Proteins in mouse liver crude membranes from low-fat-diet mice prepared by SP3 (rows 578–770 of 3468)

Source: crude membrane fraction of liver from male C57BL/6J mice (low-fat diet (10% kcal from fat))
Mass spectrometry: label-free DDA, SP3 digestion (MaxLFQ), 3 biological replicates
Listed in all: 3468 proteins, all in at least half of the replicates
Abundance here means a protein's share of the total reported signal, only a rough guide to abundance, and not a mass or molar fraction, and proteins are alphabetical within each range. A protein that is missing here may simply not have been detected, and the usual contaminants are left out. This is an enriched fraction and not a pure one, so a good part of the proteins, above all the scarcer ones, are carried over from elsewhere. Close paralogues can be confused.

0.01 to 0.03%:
Abat
Abcb11
Abcc2
Acaca
Acad10
Acad8
Acad9
Acsm5
Actg1
Akr1d1
Aldh5a1
Amacr
Anxa2
Ap2a2
Aqp1
Arf4
Arhgdia
Arpc4
Atp2a1
Atp2a2
Bag3
Bckdhb
C1qbp
C3
Ca2
Capza2
Ccdc47
Cct5
Cct7
Cdc42
Ces2a
Clip1
Cmbl
Coasy
Cops8
Copz1
Coq9
Cpox
Ctrb1
Cubn
Cyp17a1
Cyp2a5
Cyp2c29
Cyp2c37
Cyp3a13
Cyp8b1
Dars1
Dcxr
Ddost
Dhfr
Dnpep
Dpyd
Dstn
Dynll2
Echdc3
Eci2
Eif3f
Elovl5
Entpd5
Eppk1
Eprs1
Faah
Fabp5
Fga
Fgb
Fgg
Ganab
Gbf1
Gckr
Gclc
Gdi2
Gk
Gnai2
Gnb1
Gpd2
Gstm2
Gstt2
Gys2
Hacd3
Hdlbp
Hint2
Hnrnpa3
Hnrnpab
Hnrnpd
Hnrnpl
Hnrnpu
Hp
Hsd17b8
Hsd3b3
Hyou1
Iah1
Ighm
Igkc
Iqgap2
Isoc2a
Keg1
Kynu
Lactb2
Lamp1
Ldhd
Lgals1
Lonp1
Lypla1
Mal2
Manf
Mb
Mccc1
Mtatp8
Mug1
Myl1
Myl11
Myl6
Naca
Nadk2
Nat8f2
Ndufa2
Ndufa3
Ndufa6
Ndufb5
Ndufb7
Ndufb8
Ndufb9
Ndufc2
Ndufs4
Ndufs8
Ndufv3
Nit1
Nit2
Npm1
Nqo2
Pa2g4
Pabpc1
Pbld2
Pcyt2
Pdia5
Pdxk
Pgd
Pgp
Phyh
Pls3
Polr2b
Pon1
Ppp4r4
Prodh
Psap
Psma2
Psmb3
Psmb5
Psmc1
Psmc3
Psmc4
Psmc5
Psmc6
Psmd1
Psmd13
Psmd14
Psmd2
Psmd3
Psmd4
Psmd7
Psme1
Pura
Rab11b
Rab1b
Rars1
Retsat
Rhoa
Rnh1
Rpl32
Rpl36a
Rpl37a
Rpl39
Rps28
Rps7
Sec23a
Sec61a1
Sephs2
Septin7
Slc25a11
Slc25a15
Slc2a2
Stip1
Tgm2
Tma7
Tmed10
Tpt1
Ttr
Ugt1a6
Vapa
Vapb
Vim
Xylb
Ybx1